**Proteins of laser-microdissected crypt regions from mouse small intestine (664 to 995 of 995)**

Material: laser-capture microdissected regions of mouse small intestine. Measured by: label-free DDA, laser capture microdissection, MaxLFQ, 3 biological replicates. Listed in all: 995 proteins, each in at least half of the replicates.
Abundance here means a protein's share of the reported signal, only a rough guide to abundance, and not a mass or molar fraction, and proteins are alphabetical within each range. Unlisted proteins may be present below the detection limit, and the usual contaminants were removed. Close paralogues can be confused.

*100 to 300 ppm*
symbol,accession,protein_name
Aadac,Q99PG0,Arylacetamide deacetylase
Abce1,P61222,ATP-binding cassette sub-family E member 1
Abhd12,Q99LR1,Lysophosphatidylserine lipase ABHD12
Aco2,Q99KI0,"Aconitate hydratase, mitochondrial"
Aldh18a1,Q9Z110,Delta-1-pyrroline-5-carboxylate synthase
Aldh1l1,Q8R0Y6,Cytosolic 10-formyltetrahydrofolate dehydrogenase
Ano10,Q8BH79,Anoctamin-10
Ano6,Q6P9J9,Anoctamin-6
Anxa11,P97384,Annexin A11
Apoa4,P06728,Apolipoprotein A-IV
Apob,E9Q414,Apolipoprotein B-100
Apool,Q78IK4,MICOS complex subunit Mic27
Arcn1,Q5XJY5,Coatomer subunit delta
Arf4,P61750,ADP-ribosylation factor 4
Arhgap1,Q5FWK3,Rho GTPase-activating protein 1
Atp13a1,Q9EPE9,Endoplasmic reticulum transmembrane helix translocase
Atp2b1,G5E829,Plasma membrane calcium-transporting ATPase 1
Atp2b4,Q6Q477,Plasma membrane calcium-transporting ATPase 4
Atp5pd,Q9DCX2,"ATP synthase peripheral stalk subunit d, mitochondrial"
Atp5po,Q9DB20,"ATP synthase peripheral stalk subunit OSCP, mitochondrial"
Atp6v0a2,P15920,V-type proton ATPase 116 kDa subunit a 2
Atp6v0d1,P51863,V-type proton ATPase subunit d 1
Bak1,O08734,Bcl-2 homologous antagonist/killer
Cap1,P40124,Adenylyl cyclase-associated protein 1
Cavin3,Q91VJ2,Caveolae-associated protein 3
Cbx3,P23198,Chromobox protein homolog 3
Cct6a,P80317,T-complex protein 1 subunit zeta
Cct8,P42932,T-complex protein 1 subunit theta
Cd81,P35762,CD81 antigen
Cdhr5,Q8VHF2,Cadherin-related family member 5
Cds2,Q99L43,Phosphatidate cytidylyltransferase 2
Cgn,P59242,Cingulin
Clca4a,Q6Q473,Calcium-activated chloride channel regulator 4A
Clptm1,Q8VBZ3,Putative lipid scramblase CLPTM1
Cnn1,Q08091,Calponin-1
Cox6c,Q9CPQ1,Cytochrome c oxidase subunit 6C
Csnk2a1,Q60737,Casein kinase II subunit alpha
Cstf2,Q8BIQ5,Cleavage stimulation factor subunit 2
Cyp4f14,Q9EP75,Leukotriene-B4 omega-hydroxylase 3
Dctn1,O08788,Dynactin subunit 1
Dera,Q91YP3,Deoxyribose-phosphate aldolase
Dld,O08749,"Dihydrolipoyl dehydrogenase, mitochondrial"
Dnajb11,Q99KV1,DnaJ homolog subfamily B member 11
Dnajc11,Q5U458,DnaJ homolog subfamily C member 11
Dpep1,P31428,Dipeptidase 1
Dsc2,P55292,Desmocollin-2
Dync1li1,Q8R1Q8,Cytoplasmic dynein 1 light intermediate chain 1
Ehd4,Q9EQP2,EH domain-containing protein 4
Eif3b,Q8JZQ9,Eukaryotic translation initiation factor 3 subunit B
Eif4a2,P10630,Eukaryotic initiation factor 4A-II
Eif4a3,Q91VC3,Eukaryotic initiation factor 4A-III
Emd,O08579,Emerin
Enpp7,Q3TIW9,Ectonucleotide pyrophosphatase/phosphodiesterase family member 7
Entpd1,P55772,Ectonucleoside triphosphate diphosphohydrolase 1
Ephx1,Q9D379,Epoxide hydrolase 1
Ermp1,Q3UVK0,Endoplasmic reticulum metallopeptidase 1
Faah,O08914,Fatty-acid amide hydrolase 1
Fga,E9PV24,Fibrinogen alpha chain
Flot1,O08917,Flotillin-1
Glod5,Q9D8I3,Glyoxalase domain-containing protein 5
Gnas,P63094,Guanine nucleotide-binding protein G(s) subunit alpha isoforms short
Gng12,Q9DAS9,Guanine nucleotide-binding protein G(I)/G(S)/G(O) subunit gamma-12
Gsdmd,Q9D8T2,Gasdermin-D
Gsr,P47791,"Glutathione reductase, mitochondrial"
Gtf2b,P62915,Transcription initiation factor IIB
H1-2,P15864,Histone H1.2
H1-5,P43276,Histone H1.5
Hbb-b1,P02088,Hemoglobin subunit beta-1
Hhatl,Q9D1G3,Protein-cysteine N-palmitoyltransferase HHAT-like protein
Hsd17b4,P51660,Peroxisomal multifunctional enzyme type 2
Huwe1,Q7TMY8,E3 ubiquitin-protein ligase HUWE1
Iars2,Q8BIJ6,"Isoleucine--tRNA ligase, mitochondrial"
Idh2,P54071,"Isocitrate dehydrogenase [NADP], mitochondrial"
Igkv5-48,P01642,Immunoglobulin kappa variable 5-48
Ilvbl,Q8BU33,2-hydroxyacyl-CoA lyase 2
Irgm1,Q60766,Immunity-related GTPase family M protein 1
Itga5,P11688,Integrin alpha-5
Itga7,Q61738,Integrin alpha-7
Itgav,P43406,Integrin alpha-V
Itpr1,P11881,"Inositol 1,4,5-trisphosphate-gated calcium channel ITPR1"
Kctd12,Q6WVG3,BTB/POZ domain-containing protein KCTD12
Kif5b,Q61768,Kinesin-1 heavy chain
L1cam,P11627,Neural cell adhesion molecule L1
Lmod1,Q8BVA4,Leiomodin-1
Lrp1,Q91ZX7,Prolow-density lipoprotein receptor-related protein 1
Lrrc1,Q80VQ1,Leucine-rich repeat-containing protein 1
Lta4h,P24527,Leukotriene A-4 hydrolase
M6pr,P24668,Cation-dependent mannose-6-phosphate receptor
Macroh2a2,Q8CCK0,Core histone macro-H2A.2
Mcam,Q8R2Y2,Cell surface glycoprotein MUC18
Mcu,Q3UMR5,"Calcium uniporter protein, mitochondrial"
Mia3,Q8BI84,Transport and Golgi organization protein 1 homolog
Micu2,Q8CD10,"Calcium uptake protein 2, mitochondrial"
Mmp7,Q10738,Matrilysin
Myo18a,Q9JMH9,Unconventional myosin-XVIIIa
Myo1d,Q5SYD0,Unconventional myosin-Id
Myo7b,Q99MZ6,Unconventional myosin-VIIb
Ndufa10,Q99LC3,"NADH dehydrogenase [ubiquinone] 1 alpha subcomplex subunit 10, mitochondrial"
Ndufa5,Q9CPP6,NADH dehydrogenase [ubiquinone] 1 alpha subcomplex subunit 5
Ndufb4,Q9CQC7,NADH dehydrogenase [ubiquinone] 1 beta subcomplex subunit 4
Ndufc2,Q9CQ54,NADH dehydrogenase [ubiquinone] 1 subunit C2
Ndufs2,Q91WD5,"NADH dehydrogenase [ubiquinone] iron-sulfur protein 2, mitochondrial"
Ndufs8,Q8K3J1,"NADH dehydrogenase [ubiquinone] iron-sulfur protein 8, mitochondrial"
Npepps,Q11011,Puromycin-sensitive aminopeptidase
Nt5e,Q61503,5'-nucleotidase
Ogdh,Q60597,2-oxoglutarate dehydrogenase complex component E1
Opa1,P58281,"Dynamin-like GTPase OPA1, mitochondrial"
Palld,Q9ET54,Palladin
Parva,Q9EPC1,Alpha-parvin
Pcyox1,Q9CQF9,Prenylcysteine oxidase 1
Pdcd6ip,Q9WU78,Programmed cell death 6-interacting protein
Pgk1,P09411,Phosphoglycerate kinase 1
Pkp1,P97350,Plakophilin-1
Plcd1,Q8R3B1,"1-phosphatidylinositol 4,5-bisphosphate phosphodiesterase delta-1"
Ppp1cb,P62141,Serine/threonine-protein phosphatase PP1-beta catalytic subunit
Ppp1r12b,Q8BG95,Protein phosphatase 1 regulatory subunit 12B
Ppp1r12c,Q3UMT1,Protein phosphatase 1 regulatory subunit 12C
Psma7,Q9Z2U0,Proteasome subunit alpha type-7
Psmd1,Q3TXS7,26S proteasome non-ATPase regulatory subunit 1
Psmd2,Q8VDM4,26S proteasome non-ATPase regulatory subunit 2
Ptgs1,P22437,Prostaglandin G/H synthase 1
Pygb,Q8CI94,"Glycogen phosphorylase, brain form"
Rab5b,P61021,Ras-related protein Rab-5B
Ranbp2,Q9ERU9,E3 SUMO-protein ligase RanBP2
Rcn2,Q8BP92,Reticulocalbin-2
Rpl18a,P62717,Large ribosomal subunit protein eL20
Rpl35a,O55142,Large ribosomal subunit protein eL33
Rpl8,P62918,Large ribosomal subunit protein uL2
Rps11,P62281,Small ribosomal subunit protein uS17
Rps18,P62270,Small ribosomal subunit protein uS13
Scfd1,Q8BRF7,Sec1 family domain-containing protein 1
Sdha,Q8K2B3,"Succinate dehydrogenase [ubiquinone] flavoprotein subunit, mitochondrial"
Selenbp1,P17563,Methanethiol oxidase
Septin2,P42208,Septin-2
Serpinb1a,Q9D154,Leukocyte elastase inhibitor A
Sgcd,P82347,Delta-sarcoglycan
Sgpl1,Q8R0X7,Sphingosine-1-phosphate lyase 1
Sh3glb1,Q9JK48,Endophilin-B1
Slc25a22,Q9D6M3,Mitochondrial glutamate carrier 1
Slc2a2,P14246,"Solute carrier family 2, facilitated glucose transporter member 2"
Slc4a4,O88343,Electrogenic sodium bicarbonate cotransporter 1
Snrpd3,P62320,Small nuclear ribonucleoprotein Sm D3
Snu13,Q9D0T1,NHP2-like protein 1
Snx2,Q9CWK8,Sorting nexin-2
Sorbs2,Q3UTJ2,Sorbin and SH3 domain-containing protein 2
Sqor,Q9R112,"Sulfide:quinone oxidoreductase, mitochondrial"
Svil,Q8K4L3,Supervillin
Tgfb1i1,Q62219,Transforming growth factor beta-1-induced transcript 1 protein
Timm44,O35857,Mitochondrial import inner membrane translocase subunit TIM44
Tjp1,P39447,Tight junction protein 1
Tmx3,Q8BXZ1,Protein disulfide-isomerase TMX3
Tubal3,Q3UX10,Tubulin alpha chain-like 3
Tubb6,Q922F4,Tubulin beta-6 chain
Ugt1a7,Q6ZQM8,UDP-glucuronosyltransferase 1A7

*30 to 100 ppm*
symbol,accession,name
Abcb10,Q9JI39,"ATP-binding cassette sub-family B member 10, mitochondrial"
Abcb1a,P21447,ATP-dependent translocase ABCB1
Abcd1,P48410,ATP-binding cassette sub-family D member 1
Acaa1b,Q8VCH0,"3-ketoacyl-CoA thiolase B, peroxisomal"
Acadvl,P50544,"Very long-chain specific acyl-CoA dehydrogenase, mitochondrial"
Ace,P09470,Angiotensin-converting enzyme
Acox1,Q9R0H0,Peroxisomal acyl-coenzyme A oxidase 1
Adam10,O35598,Disintegrin and metalloproteinase domain-containing protein 10
Aldh1a1,P24549,Aldehyde dehydrogenase 1A1
Aldh9a1,Q9JLJ2,4-trimethylaminobutyraldehyde dehydrogenase
Aoc1,Q8JZQ5,Diamine oxidase [copper-containing]
Ap1g2,O88512,AP-1 complex subunit gamma-like 2
Ap2a2,P17427,AP-2 complex subunit alpha-2
Apoe,P08226,Apolipoprotein E
Arg1,Q61176,Arginase-1
Arg2,O08691,"Arginase-2, mitochondrial"
Arpc4,P59999,Actin-related protein 2/3 complex subunit 4
Asah2,Q9JHE3,Neutral ceramidase
Atl3,Q91YH5,Atlastin-3
Atp1a2,Q6PIE5,Sodium/potassium-transporting ATPase subunit alpha-2
Atp1a4,Q9WV27,Sodium/potassium-transporting ATPase subunit alpha-4
Cacna2d1,O08532,Voltage-dependent calcium channel subunit alpha-2/delta-1
Camk2g,Q923T9,Calcium/calmodulin-dependent protein kinase type II subunit gamma
Cap2,Q9CYT6,Adenylyl cyclase-associated protein 2
Capn1,O35350,Calpain-1 catalytic subunit
Cav1,P49817,Caveolin-1
Cdh13,Q9WTR5,Cadherin-13
Cdhr2,E9Q7P9,Cadherin-related family member 2
Chp1,P61022,Calcineurin B homologous protein 1
Cndp2,Q9D1A2,Cytosolic non-specific dipeptidase
Cox5b,P19536,"Cytochrome c oxidase subunit 5B, mitochondrial"
Cryl1,Q99KP3,Lambda-crystallin homolog
Cs,Q9CZU6,"Citrate synthase, mitochondrial"
Cyp2d26,Q8CIM7,Cytochrome P450 2D26
Cyp3a13,Q64464,Cytochrome P450 3A13
Dpp4,P28843,Dipeptidyl peptidase 4
Dtna,Q9D2N4,Dystrobrevin alpha
Dtx3l,Q3UIR3,E3 ubiquitin-protein ligase DTX3L
Ehd1,Q9WVK4,EH domain-containing protein 1
Elavl1,P70372,ELAV-like protein 1
Epb41l3,Q9WV92,Band 4.1-like protein 3
Etfa,Q99LC5,"Electron transfer flavoprotein subunit alpha, mitochondrial"
Fhl1,P97447,Four and a half LIM domains protein 1
Flot2,Q60634,Flotillin-2
Ggt1,Q60928,Glutathione hydrolase 1 proenzyme
Gsdme,Q9Z2D3,Gasdermin-E
Gsn,P13020,Gelsolin
Hadhb,Q99JY0,"Trifunctional enzyme subunit beta, mitochondrial"
Hectd3,Q3U487,E3 ubiquitin-protein ligase HECTD3
Hkdc1,Q91W97,Hexokinase HKDC1
Hsp90aa1,P07901,Heat shock protein HSP 90-alpha
Hspb1,P14602,Heat shock protein beta-1
Idh1,O88844,Isocitrate dehydrogenase [NADP] cytoplasmic
Inpp5a,Q7TNC9,Inositol polyphosphate-5-phosphatase A
Itga3,Q62470,Integrin alpha-3
Itga9,B8JK39,Integrin alpha-9
Itih5,Q8BJD1,Inter-alpha-trypsin inhibitor heavy chain H5
Kank2,Q8BX02,KN motif and ankyrin repeat domain-containing protein 2
Kiaa0319l,Q8K135,Dyslexia-associated protein KIAA0319-like protein
Krt20,Q9D312,"Keratin, type I cytoskeletal 20"
Lap3,Q9CPY7,Cytosol aminopeptidase
Lcp1,Q61233,Plastin-2
Lgals9,O08573,Galectin-9
Lonp1,Q8CGK3,"Lon protease homolog, mitochondrial"
Man1a1,P45700,"Mannosyl-oligosaccharide 1,2-alpha-mannosidase IA"
Maob,Q8BW75,Amine oxidase [flavin-containing] B
Map1b,P14873,Microtubule-associated protein 1B
Map4,P27546,Microtubule-associated protein 4
Micu1,Q8VCX5,"Calcium uptake protein 1, mitochondrial"
Mon2,Q80TL7,Protein MON2 homolog
Mpc2,Q9D023,Mitochondrial pyruvate carrier 2
Mrps30,Q9D0G0,Large ribosomal subunit protein mL65
Myo1e,E9Q634,Unconventional myosin-Ie
Naaladl1,Q7M758,Aminopeptidase NAALADL1
Ncam2,O35136,Neural cell adhesion molecule 2
Ndufb3,Q9CQZ6,NADH dehydrogenase [ubiquinone] 1 beta subcomplex subunit 3
Pde5a,Q8CG03,"cGMP-specific 3',5'-cyclic phosphodiesterase"
Pdlim1,O70400,PDZ and LIM domain protein 1
Pdlim7,Q3TJD7,PDZ and LIM domain protein 7
Pgm5,Q8BZF8,Phosphoglucomutase-like protein 5
Plb1,Q3TTY0,"Phospholipase B1, membrane-associated"
Pls1,Q3V0K9,Plastin-1
Plxnb2,B2RXS4,Plexin-B2
Prkacb,P68181,cAMP-dependent protein kinase catalytic subunit beta
Prph,P15331,Peripherin
Psma4,Q9R1P0,Proteasome subunit alpha type-4
Psme2,P97372,Proteasome activator complex subunit 2
Rap2c,Q8BU31,Ras-related protein Rap-2c
Rnf213,E9Q555,E3 ubiquitin-protein ligase RNF213
Rplp1,P47955,Large ribosomal subunit protein P1
Rps25,P62852,Small ribosomal subunit protein eS25
Rps5,P97461,Small ribosomal subunit protein uS7
Sar1b,Q9CQC9,Small COPII coat GTPase SAR1B
Slc16a1,P53986,Monocarboxylate transporter 1
Slc25a15,Q9WVD5,Mitochondrial ornithine transporter 1
Slc25a20,Q9Z2Z6,Mitochondrial carnitine/acylcarnitine carrier protein
Slc27a4,Q91VE0,Long-chain fatty acid transport protein 4
Slc51b,Q80WK2,Organic solute transporter subunit beta
Slc6a19,Q9D687,Sodium-dependent neutral amino acid transporter B(0)AT1
Smdt1,Q9DB10,"Essential MCU regulator, mitochondrial"
Sntb2,Q61235,Beta-2-syntrophin
Sorbs1,Q62417,Sorbin and SH3 domain-containing protein 1
St3gal4,Q91Y74,"CMP-N-acetylneuraminate-beta-galactosamide-alpha-2,3-sialyltransferase 4"
Stim1,P70302,Stromal interaction molecule 1
Stx7,O70439,Syntaxin-7
Sun2,Q8BJS4,SUN domain-containing protein 2
Tap1,P21958,Antigen peptide transporter 1
Tapbp,Q9R233,Tapasin
Tbc1d1,Q60949,TBC1 domain family member 1
Tkfc,Q8VC30,Triokinase/FMN cyclase
Tln2,Q71LX4,Talin-2
Tor1aip2,Q8BYU6,Torsin-1A-interacting protein 2
Trpm4,Q7TN37,Transient receptor potential cation channel subfamily M member 4
Tspan8,Q8R3G9,Tetraspanin-8
Ubr4,A2AN08,E3 ubiquitin-protein ligase UBR4
Ugt1a1,Q63886,UDP-glucuronosyltransferase 1A1
Uqcrc2,Q9DB77,"Cytochrome b-c1 complex subunit 2, mitochondrial"
Vps35,Q9EQH3,Vacuolar protein sorting-associated protein 35
Vps52,Q8C754,Vacuolar protein sorting-associated protein 52 homolog
Zg16,Q8K0C5,Zymogen granule membrane protein 16
Zzef1,Q5SSH7,Zinc finger ZZ-type and EF-hand domain-containing protein 1

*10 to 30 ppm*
gene,accession,name
Abhd6,Q8R2Y0,Monoacylglycerol lipase ABHD6
Ace2,Q8R0I0,Angiotensin-converting enzyme 2
Bag2,Q91YN9,BAG family molecular chaperone regulator 2
Bag3,Q9JLV1,BAG family molecular chaperone regulator 3
Casp1,P29452,Caspase-1
Cat,P24270,Catalase
Cyp2s1,Q9DBX6,Cytochrome P450 2S1
Dgat1,Q9Z2A7,Diacylglycerol O-acyltransferase 1
Dmpk,P54265,Myotonin-protein kinase
Dnajb4,Q9D832,DnaJ homolog subfamily B member 4
Dpyd,Q8CHR6,Dihydropyrimidine dehydrogenase [NADP(+)]
Fermt2,Q8CIB5,Fermitin family homolog 2
Gda,Q9R111,Guanine deaminase
Glud1,P26443,"Glutamate dehydrogenase 1, mitochondrial"
Gnao1,P18872,Guanine nucleotide-binding protein G(o) subunit alpha
Gng2,P63213,Guanine nucleotide-binding protein G(I)/G(S)/G(O) subunit gamma-2
Gucy1b1,O54865,Guanylate cyclase soluble subunit beta-1
Heph,Q9Z0Z4,Hephaestin
Hk1,P17710,Hexokinase-1
Ina,P46660,Alpha-internexin
Jph2,Q9ET78,Junctophilin-2
Lpp,Q8BFW7,Lipoma-preferred partner homolog
Marcks,P26645,Myristoylated alanine-rich C-kinase substrate
Nherf1,P70441,Na(+)/H(+) exchange regulatory cofactor NHE-RF1
Pdlim3,O70209,PDZ and LIM domain protein 3
Plin4,O88492,Perilipin-4
Prdx5,P99029,"Peroxiredoxin-5, mitochondrial"
Prkaca,P05132,cAMP-dependent protein kinase catalytic subunit alpha
Prkcd,P28867,Protein kinase C delta type
Slc2a4,P14142,"Solute carrier family 2, facilitated glucose transporter member 4"
Slc3a1,Q91WV7,Amino acid transporter heavy chain SLC3A1
Sntg2,Q925E0,Gamma-2-syntrophin
Soat2,O88908,Sterol O-acyltransferase 2
Stom,P54116,Stomatin
Sucla2,Q9Z2I9,"Succinate--CoA ligase [ADP-forming] subunit beta, mitochondrial"
Tagln,P37804,Transgelin
Tap2,P36371,Antigen peptide transporter 2
Trim31,Q8R0K2,E3 ubiquitin-protein ligase TRIM31
Vamp3,P63024,Vesicle-associated membrane protein 3
Wasf2,Q8BH43,Actin-binding protein WASF2
Xdh,Q00519,Xanthine dehydrogenase/oxidase

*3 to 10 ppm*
gene_name,accession,name
Cyp2b10,P12791,Cytochrome P450 2B10
Dctn2,Q99KJ8,Dynactin subunit 2
Mical1,Q8VDP3,[F-actin]-monooxygenase MICAL1
Myl1,P05977,"Myosin light chain 1/3, skeletal muscle isoform"
Pcyt1a,P49586,Choline-phosphate cytidylyltransferase A
Pepd,Q11136,Xaa-Pro dipeptidase
Pfkp,Q9WUA3,"ATP-dependent 6-phosphofructokinase, platelet type"
Rbpms,Q9WVB0,RNA-binding protein with multiple splicing
S100a14,Q9D2Q8,Protein S100-A14
Slc25a31,Q3V132,ADP/ATP translocase 4
Stat1,P42225,Signal transducer and activator of transcription 1
Tradd,Q3U0V2,Tumor necrosis factor receptor type 1-associated DEATH domain protein
Xpnpep2,B1AVD1,Xaa-Pro aminopeptidase 2

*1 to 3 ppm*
gene,protein_id,protein_name
Capn2,O08529,Calpain-2 catalytic subunit
Defa20,Q45VN2,Alpha-defensin 20
Nccrp1,G3X9C2,F-box only protein 50